Danio rerio si:dkey-32n7.4 – integrin, alpha X (complement component 3 receptor 4 subunit) [ENSDARP00000129555]

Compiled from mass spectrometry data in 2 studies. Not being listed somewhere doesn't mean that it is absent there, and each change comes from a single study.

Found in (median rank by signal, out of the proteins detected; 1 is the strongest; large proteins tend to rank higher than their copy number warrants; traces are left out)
  larval trunk  no. 660 of 5700 (1 study)
  ventricle  no. 2700 of 5000 (1 study)
  atrium  no. 3000 of 5300 (1 study)